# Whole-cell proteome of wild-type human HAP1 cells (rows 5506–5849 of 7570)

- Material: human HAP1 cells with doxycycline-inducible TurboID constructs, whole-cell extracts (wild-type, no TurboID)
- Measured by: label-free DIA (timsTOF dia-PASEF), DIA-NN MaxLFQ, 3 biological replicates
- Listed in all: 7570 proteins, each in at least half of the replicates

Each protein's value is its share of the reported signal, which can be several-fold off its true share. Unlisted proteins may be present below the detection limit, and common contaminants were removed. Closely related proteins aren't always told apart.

- MARCHF5 (E3 ubiquitin-protein ligase MARCHF5) [Q9NX47] | 16 ppm
- MID1 (E3 ubiquitin-protein ligase Midline-1) [O15344] | 16 ppm
- CLCN7 (H(+)/Cl(-) exchange transporter 7) [P51798] | 15 ppm
- MPP2 (MAGUK p55 subfamily member 2) [Q14168] | 15 ppm
- CIZ1 (Cip1-interacting zinc finger protein) [Q9ULV3] | 15 ppm
- MYSM1 (Deubiquitinase MYSM1) [Q5VVJ2] | 15 ppm
- OSGEPL1 (tRNA N6-adenosine threonylcarbamoyltransferase, mitochondrial) [Q9H4B0] | 15 ppm
- DAPK3 (Death-associated protein kinase 3) [O43293] | 15 ppm
- NEIL2 (Endonuclease 8-like 2) [Q969S2] | 15 ppm
- PPP1R13B (Apoptosis-stimulating of p53 protein 1) [Q96KQ4] | 15 ppm
- RABAC1 (Prenylated Rab acceptor protein 1) [Q9UI14] | 15 ppm
- ZNF687 (Zinc finger protein 687) [Q8N1G0] | 15 ppm
- KBTBD2 (Kelch repeat and BTB domain-containing protein 2) [Q8IY47] | 15 ppm
- ZFYVE21 (Zinc finger FYVE domain-containing protein 21) [Q9BQ24] | 15 ppm
- LRRN1 (Leucine-rich repeat neuronal protein 1) [Q6UXK5] | 15 ppm
- GNG2 (Guanine nucleotide-binding protein G(I)/G(S)/G(O) subunit gamma-2) [P59768] | 15 ppm
- PIK3CB (Phosphatidylinositol 4,5-bisphosphate 3-kinase catalytic subunit beta isoform) [P42338] | 15 ppm
- COMMD10 (COMM domain-containing protein 10) [Q9Y6G5] | 15 ppm
- GNB5 (Guanine nucleotide-binding protein subunit beta-5) [O14775] | 15 ppm
- AMZ2 (Archaemetzincin-2) [Q86W34] | 15 ppm
- ANKRD11 (Ankyrin repeat domain-containing protein 11) [Q6UB99] | 15 ppm
- NTAQ1 (Protein N-terminal glutamine amidohydrolase) [Q96HA8] | 15 ppm
- CEP350 (Centrosome-associated protein 350) [Q5VT06] | 15 ppm
- CDKN1A (Cyclin-dependent kinase inhibitor 1) [P38936] | 15 ppm
- SUMO3 (Small ubiquitin-related modifier 3) [P55854] | 15 ppm
- MSRA (Mitochondrial peptide methionine sulfoxide reductase) [Q9UJ68] | 15 ppm
- DFFB (DNA fragmentation factor subunit beta) [O76075] | 15 ppm
- CCDC51 (Mitochondrial potassium channel) [Q96ER9] | 15 ppm
- METTL2A (tRNA N(3)-cytidine methyltransferase METTL2A) [Q96IZ6] | 15 ppm
- ARL14EP (ARL14 effector protein) [Q8N8R7] | 15 ppm
- PAN3 (PAN2-PAN3 deadenylation complex subunit PAN3) [Q58A45] | 15 ppm
- IER3IP1 (Immediate early response 3-interacting protein 1) [Q9Y5U9] | 15 ppm
- RHOT1 (Mitochondrial Rho GTPase 1) [Q8IXI2] | 15 ppm
- BRD7 (Bromodomain-containing protein 7) [Q9NPI1] | 15 ppm
- TAF6L (TAF6-like RNA polymerase II p300/CBP-associated factor-associated factor 65 kDa subunit 6L) [Q9Y6J9] | 15 ppm
- AGAP3 (Arf-GAP with GTPase, ANK repeat and PH domain-containing protein 3) [Q96P47] | 15 ppm
- ZFC3H1 (Zinc finger C3H1 domain-containing protein) [O60293] | 15 ppm
- ACAD10 (Acyl-CoA dehydrogenase family member 10) [Q6JQN1] | 15 ppm
- MSANTD4 (Myb/SANT-like DNA-binding domain-containing protein 4) [Q8NCY6] | 15 ppm
- PKP4 (Plakophilin-4) [Q99569] | 15 ppm
- TRMT13 (tRNA:m(4)X modification enzyme TRM13 homolog) [Q9NUP7] | 15 ppm
- NFIC (Nuclear factor 1 C-type) [P08651] | 15 ppm
- GLB1L2 (Beta-galactosidase-1-like protein 2) [Q8IW92] | 15 ppm
- VMA12 (Vacuolar ATPase assembly protein VMA12) [Q8N511] | 15 ppm
- RYBP (RING1 and YY1-binding protein) [Q8N488] | 15 ppm
- KLHL26 (Kelch-like protein 26) [Q53HC5] | 15 ppm
- RAC3 (Ras-related C3 botulinum toxin substrate 3) [P60763] | 15 ppm
- PPP3CC (Serine/threonine-protein phosphatase 2B catalytic subunit gamma isoform) [P48454] | 15 ppm
- INO80E (INO80 complex subunit E) [Q8NBZ0] | 15 ppm
- PABPC4L (Polyadenylate-binding protein 4-like) [P0CB38] | 15 ppm
- MAN2C1 (Alpha-mannosidase 2C1) [Q9NTJ4] | 15 ppm
- BOD1 (Biorientation of chromosomes in cell division protein 1) [Q96IK1] | 15 ppm
- VGLL4 (Transcription cofactor vestigial-like protein 4) [Q14135] | 15 ppm
- KDM6A (Lysine-specific demethylase 6A) [O15550] | 15 ppm
- GSTCD (Glutathione S-transferase C-terminal domain-containing protein) [Q8NEC7] | 15 ppm
- EAF1 (ELL-associated factor 1) [Q96JC9] | 15 ppm
- TERF2 (Telomeric repeat-binding factor 2) [Q15554] | 15 ppm
- PPFIA2 (Liprin-alpha-2) [O75334] | 15 ppm
- EDEM3 (ER degradation-enhancing alpha-mannosidase-like protein 3) [Q9BZQ6] | 15 ppm
- FADS1 (Acyl-CoA (8-3)-desaturase) [O60427] | 15 ppm
- CREG1 (Protein CREG1) [O75629] | 15 ppm
- HOOK1 (Protein Hook homolog 1) [Q9UJC3] | 15 ppm
- ICE2 (Little elongation complex subunit 2) [Q659A1] | 15 ppm
- GALNT7 (N-acetylgalactosaminyltransferase 7) [Q86SF2] | 15 ppm
- BOLA3 (BolA-like protein 3) [Q53S33] | 15 ppm
- C2orf76 (UPF0538 protein C2orf76) [Q3KRA6] | 15 ppm
- SOS1 (Son of sevenless homolog 1) [Q07889] | 15 ppm
- SPG11 (Spatacsin) [Q96JI7] | 15 ppm
- IMPACT (Protein IMPACT) [Q9P2X3] | 15 ppm
- COX20 (Cytochrome c oxidase assembly protein COX20, mitochondrial) [Q5RI15] | 15 ppm
- PHLDB1 (Pleckstrin homology-like domain family B member 1) [Q86UU1] | 15 ppm
- MECOM (Histone-lysine N-methyltransferase MECOM) [Q03112] | 15 ppm
- SNX30 (Sorting nexin-30) [Q5VWJ9] | 15 ppm
- PTPRS (Receptor-type tyrosine-protein phosphatase S) [Q13332] | 15 ppm
- PIP4P1 (Type 1 phosphatidylinositol 4,5-bisphosphate 4-phosphatase) [Q86T03] | 15 ppm
- TTC7B (Tetratricopeptide repeat protein 7B) [Q86TV6] | 15 ppm
- SLC25A16 (Solute carrier family 25 member 16) [P16260] | 15 ppm
- GLI3 (Transcriptional activator GLI3) [P10071] | 15 ppm
- SDC1 (Syndecan-1) [P18827] | 15 ppm
- HLA-B (HLA class I histocompatibility antigen, B alpha chain) [P01889] | 15 ppm
- NAV3 (Neuron navigator 3) [Q8IVL0] | 15 ppm
- IGSF8 (Immunoglobulin superfamily member 8) [Q969P0] | 15 ppm
- FAM76A (Protein FAM76A) [Q8TAV0] | 15 ppm
- RAB31 (Ras-related protein Rab-31) [Q13636] | 15 ppm
- SHPRH (E3 ubiquitin-protein ligase SHPRH) [Q149N8] | 15 ppm
- FOXRED2 (FAD-dependent oxidoreductase domain-containing protein 2) [Q8IWF2] | 15 ppm
- CERCAM (Inactive glycosyltransferase 25 family member 3) [Q5T4B2] | 15 ppm
- RAP1A (Ras-related protein Rap-1A) [P62834] | 15 ppm
- COX15 (Heme A synthase COX15) [Q7KZN9] | 15 ppm
- CCDC14 (Coiled-coil domain-containing protein 14) [Q49A88] | 15 ppm
- PPCDC (Phosphopantothenoylcysteine decarboxylase) [Q96CD2] | 15 ppm
- FER (Tyrosine-protein kinase Fer) [P16591] | 15 ppm
- CDK8 (Cyclin-dependent kinase 8) [P49336] | 15 ppm
- SAT2 (Thialysine N-epsilon-acetyltransferase) [Q96F10] | 15 ppm
- COMMD5 (COMM domain-containing protein 5) [Q9GZQ3] | 15 ppm
- SLC39A6 (Zinc transporter ZIP6) [Q13433] | 15 ppm
- SNRNP48 (U11/U12 small nuclear ribonucleoprotein 48 kDa protein) [Q6IEG0] | 15 ppm
- RAPGEF6 (Rap guanine nucleotide exchange factor 6) [Q8TEU7] | 15 ppm
- RIGI (Antiviral innate immune response receptor RIG-I) [O95786] | 15 ppm
- TIMM29 (Mitochondrial import inner membrane translocase subunit Tim29) [Q9BSF4] | 15 ppm
- SUPT3H (Transcription initiation protein SPT3 homolog) [O75486] | 15 ppm
- PPP1R9A (Neurabin-1) [Q9ULJ8] | 15 ppm
- RBM23 (Probable RNA-binding protein 23) [Q86U06] | 15 ppm
- RUFY3 (Protein RUFY3) [Q7L099] | 15 ppm
- FLVCR1 (Choline/ethanolamine transporter FLVCR1) [Q9Y5Y0] | 15 ppm
- NFX1 (Transcriptional repressor NF-X1) [Q12986] | 15 ppm
- ZMYND11 (Zinc finger MYND domain-containing protein 11) [Q15326] | 15 ppm
- SRR (Serine racemase) [Q9GZT4] | 15 ppm
- ARID4A (AT-rich interactive domain-containing protein 4A) [P29374] | 15 ppm
- TPGS1 (Tubulin polyglutamylase complex subunit 1) [Q6ZTW0] | 15 ppm
- PBX2 (Pre-B-cell leukemia transcription factor 2) [P40425] | 15 ppm
- KDSR (3-ketodihydrosphingosine reductase) [Q06136] | 15 ppm
- CAMKK2 (Calcium/calmodulin-dependent protein kinase kinase 2) [Q96RR4] | 15 ppm
- GTF2H2C (General transcription factor IIH subunit 2-like protein) [Q6P1K8] | 15 ppm
- PRKAA2 (5'-AMP-activated protein kinase catalytic subunit alpha-2) [P54646] | 15 ppm
- ACTG1 (Actin, cytoplasmic 2) [P63261] | 15 ppm
- SIAE (Sialate O-acetylesterase) [Q9HAT2] | 15 ppm
- TARBP1 (tRNA (guanosine(18)-2'-O)-methyltransferase TARBP1) [Q13395] | 15 ppm
- THTPA (Thiamine-triphosphatase) [Q9BU02] | 15 ppm
- COQ5 (2-methoxy-6-polyprenyl-1,4-benzoquinol methylase, mitochondrial) [Q5HYK3] | 15 ppm
- SHKBP1 (SH3KBP1-binding protein 1) [Q8TBC3] | 15 ppm
- CPPED1 (Serine/threonine-protein phosphatase CPPED1) [Q9BRF8] | 15 ppm
- RGP1 (RAB6A-GEF complex partner protein 2) [Q92546] | 15 ppm
- AKAP11 (A-kinase anchor protein 11) [Q9UKA4] | 15 ppm
- ABCB10 (ATP-binding cassette sub-family B member 10, mitochondrial) [Q9NRK6] | 15 ppm
- MRPL32 (Large ribosomal subunit protein bL32m) [Q9BYC8] | 15 ppm
- TDRD7 (Tudor domain-containing protein 7) [Q8NHU6] | 15 ppm
- ARSB (Arylsulfatase B) [P15848] | 14 ppm
- PRKACB (cAMP-dependent protein kinase catalytic subunit beta) [P22694] | 14 ppm
- IFT20 (Intraflagellar transport protein 20 homolog) [Q8IY31] | 14 ppm
- SCLT1 (Sodium channel and clathrin linker 1) [Q96NL6] | 14 ppm
- FAM117B (Protein FAM117B) [Q6P1L5] | 14 ppm
- GPC1 (Glypican-1) [P35052] | 14 ppm
- MRPL34 (Large ribosomal subunit protein bL34m) [Q9BQ48] | 14 ppm
- IMPA2 (Inositol monophosphatase 2) [O14732] | 14 ppm
- PEX7 (Peroxisomal targeting signal 2 receptor) [O00628] | 14 ppm
- USP42 (Ubiquitin carboxyl-terminal hydrolase 42) [Q9H9J4] | 14 ppm
- CASKIN2 (Caskin-2) [Q8WXE0] | 14 ppm
- NRDE2 (Nuclear exosome regulator NRDE2) [Q9H7Z3] | 14 ppm
- HID1 (Protein HID1) [Q8IV36] | 14 ppm
- EYA3 (Protein phosphatase EYA3) [Q99504] | 14 ppm
- ITPRID2 (Protein ITPRID2) [P28290] | 14 ppm
- SDHAF3 (Succinate dehydrogenase assembly factor 3, mitochondrial) [Q9NRP4] | 14 ppm
- ASAP2 (Arf-GAP with SH3 domain, ANK repeat and PH domain-containing protein 2) [O43150] | 14 ppm
- DSN1 (Kinetochore-associated protein DSN1 homolog) [Q9H410] | 14 ppm
- RAI1 (Retinoic acid-induced protein 1) [Q7Z5J4] | 14 ppm
- FAM107B (Protein FAM107B) [Q9H098] | 14 ppm
- PHYH (Phytanoyl-CoA dioxygenase, peroxisomal) [O14832] | 14 ppm
- SNTA1 (Alpha-1-syntrophin) [Q13424] | 14 ppm
- TBC1D22A (TBC1 domain family member 22A) [Q8WUA7] | 14 ppm
- MAPKAP1 (Target of rapamycin complex 2 subunit MAPKAP1) [Q9BPZ7] | 14 ppm
- AXIN1 (Axin-1) [O15169] | 14 ppm
- CDC25B (M-phase inducer phosphatase 2) [P30305] | 14 ppm
- AJUBA (LIM domain-containing protein ajuba) [Q96IF1] | 14 ppm
- ZNF768 (Zinc finger protein 768) [Q9H5H4] | 14 ppm
- TADA2B (Transcriptional adapter 2-beta) [Q86TJ2] | 14 ppm
- PLTP (Phospholipid transfer protein) [P55058] | 14 ppm
- CHDH (Choline dehydrogenase, mitochondrial) [Q8NE62] | 14 ppm
- KCTD9 (BTB/POZ domain-containing protein KCTD9) [Q7L273] | 14 ppm
- POLR2M (DNA-directed RNA polymerase II subunit GRINL1A) [P0CAP2] | 14 ppm
- PLEKHA2 (Pleckstrin homology domain-containing family A member 2) [Q9HB19] | 14 ppm
- BECN1 (Beclin-1) [Q14457] | 14 ppm
- PHF21A (PHD finger protein 21A) [Q96BD5] | 14 ppm
- IKBKB (Inhibitor of nuclear factor kappa-B kinase subunit beta) [O14920] | 14 ppm
- MTHFR (Methylenetetrahydrofolate reductase (NADPH)) [P42898] | 14 ppm
- TMEM161A (Transmembrane protein 161A) [Q9NX61] | 14 ppm
- GPN2 (GPN-loop GTPase 2) [Q9H9Y4] | 14 ppm
- ANO6 (Anoctamin-6) [Q4KMQ2] | 14 ppm
- SLAIN1 (SLAIN motif-containing protein 1) [Q8ND83] | 14 ppm
- DCAF6 (DDB1- and CUL4-associated factor 6) [Q58WW2] | 14 ppm
- MARCHF7 (E3 ubiquitin-protein ligase MARCHF7) [Q9H992] | 14 ppm
- AKIRIN1 (Akirin-1) [Q9H9L7] | 14 ppm
- ACAD11 (Acyl-CoA dehydrogenase family member 11) [Q709F0] | 14 ppm
- SCAPER (S phase cyclin A-associated protein in the endoplasmic reticulum) [Q9BY12] | 14 ppm
- BCL2L2 (Bcl-2-like protein 2) [Q92843] | 14 ppm
- ATP10D (Phospholipid-transporting ATPase VD) [Q9P241] | 14 ppm
- GCAT (2-amino-3-ketobutyrate coenzyme A ligase, mitochondrial) [O75600] | 14 ppm
- MND1 (Meiotic nuclear division protein 1 homolog) [Q9BWT6] | 14 ppm
- TMX4 (Thioredoxin-related transmembrane protein 4) [Q9H1E5] | 14 ppm
- DHX34 (Probable ATP-dependent RNA helicase DHX34) [Q14147] | 14 ppm
- MIER3 (Mesoderm induction early response protein 3) [Q7Z3K6] | 14 ppm
- WDR45 (WD repeat domain phosphoinositide-interacting protein 4) [Q9Y484] | 14 ppm
- NARF (Nuclear prelamin A recognition factor) [Q9UHQ1] | 14 ppm
- TIMMDC1 (Complex I assembly factor TIMMDC1, mitochondrial) [Q9NPL8] | 14 ppm
- SCNM1 (Sodium channel modifier 1) [Q9BWG6] | 14 ppm
- ELP6 (Elongator complex protein 6) [Q0PNE2] | 14 ppm
- INPP1 (Inositol polyphosphate 1-phosphatase) [P49441] | 14 ppm
- RPF1 (Ribosome production factor 1) [Q9H9Y2] | 14 ppm
- ANTXR1 (Anthrax toxin receptor 1) [Q9H6X2] | 14 ppm
- MTBP (Mdm2-binding protein) [Q96DY7] | 14 ppm
- WDR88 (WD repeat-containing protein 88) [Q6ZMY6] | 14 ppm
- PPM1L (Protein phosphatase 1L) [Q5SGD2] | 14 ppm
- ATP13A3 (Polyamine-transporting ATPase 13A3) [Q9H7F0] | 14 ppm
- POC5 (Centrosomal protein POC5) [Q8NA72] | 14 ppm
- CPNE2 (Copine-2) [Q96FN4] | 14 ppm
- PTGR3 (Prostaglandin reductase 3) [Q8N4Q0] | 14 ppm
- SLC25A22 (Mitochondrial glutamate carrier 1) [Q9H936] | 14 ppm
- GON4L (GON-4-like protein) [Q3T8J9] | 14 ppm
- SUV39H2 (Histone-lysine N-methyltransferase SUV39H2) [Q9H5I1] | 14 ppm
- PCCB (Propionyl-CoA carboxylase beta chain, mitochondrial) [P05166] | 14 ppm
- GINM1 (Glycoprotein integral membrane protein 1) [Q9NU53] | 14 ppm
- MED7 (Mediator of RNA polymerase II transcription subunit 7) [O43513] | 14 ppm
- DCP1B (mRNA-decapping enzyme 1B) [Q8IZD4] | 14 ppm
- ROBO1 (Roundabout homolog 1) [Q9Y6N7] | 14 ppm
- CLCN3 (H(+)/Cl(-) exchange transporter 3) [P51790] | 14 ppm
- DNM1 (Dynamin-1) [Q05193] | 14 ppm
- PCIF1 (mRNA (2'-O-methyladenosine-N(6)-)-methyltransferase) [Q9H4Z3] | 14 ppm
- EXT2 (Exostosin-2) [Q93063] | 14 ppm
- ZEB1 (Zinc finger E-box-binding homeobox 1) [P37275] | 14 ppm
- CDIPT (CDP-diacylglycerol--inositol 3-phosphatidyltransferase) [O14735] | 14 ppm
- B4GALT1 (Beta-1,4-galactosyltransferase 1) [P15291] | 14 ppm
- TAPBP (Tapasin) [O15533] | 14 ppm
- TBCEL (Tubulin-specific chaperone cofactor E-like protein) [Q5QJ74] | 14 ppm
- CCDC174 (Coiled-coil domain-containing protein 174) [Q6PII3] | 14 ppm
- GTF2H5 (General transcription factor IIH subunit 5) [Q6ZYL4] | 14 ppm
- SEMA4C (Semaphorin-4C) [Q9C0C4] | 14 ppm
- ALMS1 (Centrosome-associated protein ALMS1) [Q8TCU4] | 14 ppm
- NACC2 (Nucleus accumbens-associated protein 2) [Q96BF6] | 14 ppm
- METTL26 (Methyltransferase-like 26) [Q96S19] | 14 ppm
- LIN52 (Protein lin-52 homolog) [Q52LA3] | 14 ppm
- BICRA (BRD4-interacting chromatin-remodeling complex-associated protein) [Q9NZM4] | 14 ppm
- CEP131 (Centrosomal protein of 131 kDa) [Q9UPN4] | 14 ppm
- THEMIS2 (Protein THEMIS2) [Q5TEJ8] | 14 ppm
- CENPN (Centromere protein N) [Q96H22] | 14 ppm
- WIPF3 (WAS/WASL-interacting protein family member 3) [A6NGB9] | 14 ppm
- EPN2 (Epsin-2) [O95208] | 14 ppm
- NEURL4 (Neuralized-like protein 4) [Q96JN8] | 14 ppm
- BLOC1S4 (Biogenesis of lysosome-related organelles complex 1 subunit 4) [Q9NUP1] | 14 ppm
- BLOC1S3 (Biogenesis of lysosome-related organelles complex 1 subunit 3) [Q6QNY0] | 14 ppm
- SLC7A2 (Cationic amino acid transporter 2) [P52569] | 14 ppm
- MSX2 (Homeobox protein MSX-2) [P35548] | 14 ppm
- RAD9A (Cell cycle checkpoint control protein RAD9A) [Q99638] | 14 ppm
- KANSL3 (KAT8 regulatory NSL complex subunit 3) [Q9P2N6] | 14 ppm
- SLC35F6 (Solute carrier family 35 member F6) [Q8N357] | 14 ppm
- SLC38A1 (Sodium-coupled neutral amino acid symporter 1) [Q9H2H9] | 14 ppm
- WDR54 (WD repeat-containing protein 54) [Q9H977] | 14 ppm
- PLEKHG3 (Pleckstrin homology domain-containing family G member 3) [A1L390] | 14 ppm
- TSEN54 (tRNA-splicing endonuclease subunit Sen54) [Q7Z6J9] | 14 ppm
- KYAT1 (Kynurenine--oxoglutarate transaminase 1) [Q16773] | 14 ppm
- SS18L2 (SS18-like protein 2) [Q9UHA2] | 14 ppm
- CCNL2 (Cyclin-L2) [Q96S94] | 14 ppm
- AHCYL2 (Adenosylhomocysteinase 3) [Q96HN2] | 14 ppm
- SUPT20H (Transcription factor SPT20 homolog) [Q8NEM7] | 14 ppm
- FUT11 (GDP-fucose protein O-fucosyltransferase 4) [Q495W5] | 14 ppm
- JMY (Junction-mediating and -regulatory protein) [Q8N9B5] | 14 ppm
- METTL25 (Probable methyltransferase-like protein 25) [Q8N6Q8] | 14 ppm
- BMI1 (Polycomb complex protein BMI-1) [P35226] | 14 ppm
- RAB28 (Ras-related protein Rab-28) [P51157] | 14 ppm
- DUSP23 (Dual specificity protein phosphatase 23) [Q9BVJ7] | 14 ppm
- POT1 (Protection of telomeres protein 1) [Q9NUX5] | 14 ppm
- DNLZ (DNL-type zinc finger protein) [Q5SXM8] | 13 ppm
- BRWD3 (Bromodomain and WD repeat-containing protein 3) [Q6RI45] | 13 ppm
- ZNF581 (Zinc finger protein 581) [Q9P0T4] | 13 ppm
- TUT7 (Terminal uridylyltransferase 7) [Q5VYS8] | 13 ppm
- NOTCH1 (Neurogenic locus notch homolog protein 1) [P46531] | 13 ppm
- VHL (von Hippel-Lindau disease tumor suppressor) [P40337] | 13 ppm
- ZNF629 (Zinc finger protein 629) [Q9UEG4] | 13 ppm
- TIMM22 (Mitochondrial import inner membrane translocase subunit Tim22) [Q9Y584] | 13 ppm
- TSC22D2 (TSC22 domain family protein 2) [O75157] | 13 ppm
- TEDC1 (Tubulin epsilon and delta complex protein 1) [Q86SX3] | 13 ppm
- REEP6 (Receptor expression-enhancing protein 6) [Q96HR9] | 13 ppm
- SLC15A4 (Solute carrier family 15 member 4) [Q8N697] | 13 ppm
- GPBP1 (Vasculin) [Q86WP2] | 13 ppm
- STX16 (Syntaxin-16) [O14662] | 13 ppm
- MKNK1 (MAP kinase-interacting serine/threonine-protein kinase 1) [Q9BUB5] | 13 ppm
- TNIP1 (TNFAIP3-interacting protein 1) [Q15025] | 13 ppm
- KANSL2 (KAT8 regulatory NSL complex subunit 2) [Q9H9L4] | 13 ppm
- FBXO42 (F-box only protein 42) [Q6P3S6] | 13 ppm
- SMARCAL1 (SWI/SNF-related matrix-associated actin-dependent regulator of chromatin subfamily A-like protein 1) [Q9NZC9] | 13 ppm
- STAMBPL1 (AMSH-like protease) [Q96FJ0] | 13 ppm
- COL6A2 (Collagen alpha-2(VI) chain) [P12110] | 13 ppm
- NPAT (Protein NPAT) [Q14207] | 13 ppm
- MCC (Colorectal mutant cancer protein) [P23508] | 13 ppm
- SESN1 (Sestrin-1) [Q9Y6P5] | 13 ppm
- GK (Glycerol kinase) [P32189] | 13 ppm
- CFAP97 (Cilia- and flagella-associated protein 97) [Q9P2B7] | 13 ppm
- ANKRD27 (Ankyrin repeat domain-containing protein 27) [Q96NW4] | 13 ppm
- PLEKHA8 (Pleckstrin homology domain-containing family A member 8) [Q96JA3] | 13 ppm
- CWF19L2 (CWF19-like protein 2) [Q2TBE0] | 13 ppm
- PTP4A2 (Protein tyrosine phosphatase type IVA 2) [Q12974] | 13 ppm
- TBC1D22B (TBC1 domain family member 22B) [Q9NU19] | 13 ppm
- GPC6 (Glypican-6) [Q9Y625] | 13 ppm
- ABHD17B (Alpha/beta hydrolase domain-containing protein 17B) [Q5VST6] | 13 ppm
- LRRC14 (Leucine-rich repeat-containing protein 14) [Q15048] | 13 ppm
- TRIM56 (E3 ubiquitin-protein ligase TRIM56) [Q9BRZ2] | 13 ppm
- FASTKD1 (FAST kinase domain-containing protein 1, mitochondrial) [Q53R41] | 13 ppm
- GSTM4 (Glutathione S-transferase Mu 4) [Q03013] | 13 ppm
- POLR1H (DNA-directed RNA polymerase I subunit RPA12) [Q9P1U0] | 13 ppm
- C8orf82 (UPF0598 protein C8orf82) [Q6P1X6] | 13 ppm
- ASAP1 (Arf-GAP with SH3 domain, ANK repeat and PH domain-containing protein 1) [Q9ULH1] | 13 ppm
- ITPKB (Inositol-trisphosphate 3-kinase B) [P27987] | 13 ppm
- ATP7A (Copper-transporting ATPase 1) [Q04656] | 13 ppm
- FOXO1 (Forkhead box protein O1) [Q12778] | 13 ppm
- ATRN (Attractin) [O75882] | 13 ppm
- WWTR1 (WW domain-containing transcription regulator protein 1) [Q9GZV5] | 13 ppm
- FBXO28 (F-box only protein 28) [Q9NVF7] | 13 ppm
- FBXO17 (F-box only protein 17) [Q96EF6] | 13 ppm
- GKAP1 (G kinase-anchoring protein 1) [Q5VSY0] | 13 ppm
- CAPN7 (Calpain-7) [Q9Y6W3] | 13 ppm
- ATAT1 (Alpha-tubulin N-acetyltransferase 1) [Q5SQI0] | 13 ppm
- HIF1AN (Hypoxia-inducible factor 1-alpha inhibitor) [Q9NWT6] | 13 ppm
- PRR12 (Proline-rich protein 12) [Q9ULL5] | 13 ppm
- NCK2 (Cytoplasmic protein NCK2) [O43639] | 13 ppm
- KDM5A (Lysine-specific demethylase 5A) [P29375] | 13 ppm
- CCDC71L (Coiled-coil domain-containing protein 71L) [Q8N9Z2] | 13 ppm
- DOCK9 (Dedicator of cytokinesis protein 9) [Q9BZ29] | 13 ppm
- MTARC1 (Mitochondrial amidoxime-reducing component 1) [Q5VT66] | 13 ppm
- ZFP91 (E3 ubiquitin-protein ligase ZFP91) [Q96JP5] | 13 ppm
- LRP10 (Low-density lipoprotein receptor-related protein 10) [Q7Z4F1] | 13 ppm
- KHDC4 (KH homology domain-containing protein 4) [Q7Z7F0] | 13 ppm
- CCND1 (G1/S-specific cyclin-D1) [P24385] | 13 ppm
- DHRS1 (Dehydrogenase/reductase SDR family member 1) [Q96LJ7] | 13 ppm
- BCAS3 (BCAS3 microtubule associated cell migration factor) [Q9H6U6] | 13 ppm
- LZTR1 (Leucine-zipper-like transcriptional regulator 1) [Q8N653] | 13 ppm
- PIGG (GPI ethanolamine phosphate transferase 2, catalytic subunit) [Q5H8A4] | 13 ppm
- SATB2 (DNA-binding protein SATB2) [Q9UPW6] | 13 ppm
- THAP4 (Peroxynitrite isomerase THAP4) [Q8WY91] | 13 ppm
- RECQL4 (ATP-dependent DNA helicase Q4) [O94761] | 13 ppm
- SHROOM2 (Protein Shroom2) [Q13796] | 13 ppm
- ICE1 (Little elongation complex subunit 1) [Q9Y2F5] | 13 ppm
- DLGAP4 (Disks large-associated protein 4) [Q9Y2H0] | 13 ppm
- OSBPL1A (Oxysterol-binding protein-related protein 1) [Q9BXW6] | 13 ppm
- IFT88 (Intraflagellar transport protein 88 homolog) [Q13099] | 13 ppm
- NAGLU (Alpha-N-acetylglucosaminidase) [P54802] | 13 ppm
- SEPTIN3 (Neuronal-specific septin-3) [Q9UH03] | 13 ppm
- TYW5 (tRNA wybutosine-synthesizing protein 5) [A2RUC4] | 13 ppm
- THUMPD2 (U6 snRNA (guanine-N(2))-methyltransferase THUMPD2) [Q9BTF0] | 13 ppm
- SYNJ1 (Synaptojanin-1) [O43426] | 13 ppm
- STK38L (Serine/threonine-protein kinase 38-like) [Q9Y2H1] | 13 ppm
- SNAP47 (Synaptosomal-associated protein 47) [Q5SQN1] | 13 ppm
- FAM20B (Glycosaminoglycan xylosylkinase) [O75063] | 13 ppm
- DPM3 (Dolichol-phosphate mannosyltransferase subunit 3) [Q9P2X0] | 13 ppm
- CCDC28B (Coiled-coil domain-containing protein 28B) [Q9BUN5] | 13 ppm
- UHRF2 (E3 ubiquitin-protein ligase UHRF2) [Q96PU4] | 13 ppm
- RMI1 (RecQ-mediated genome instability protein 1) [Q9H9A7] | 13 ppm
- GTF2IRD1 (General transcription factor II-I repeat domain-containing protein 1) [Q9UHL9] | 13 ppm
- Mgu (Uroporphyrinogen-III synthase) [P10746] | 13 ppm
- KAT14 (Cysteine-rich protein 2-binding protein) [Q9H8E8] | 13 ppm
- HDAC8 (Histone deacetylase 8) [Q9BY41] | 13 ppm
- STX4 (Syntaxin-4) [Q12846] | 13 ppm
- IFT56 (Intraflagellar transport protein 56) [A0AVF1] | 13 ppm
- ASAP3 (Arf-GAP with SH3 domain, ANK repeat and PH domain-containing protein 3) [Q8TDY4] | 13 ppm
- SCRN2 (Secernin-2) [Q96FV2] | 13 ppm
- LAMB2 (Laminin subunit beta-2) [P55268] | 13 ppm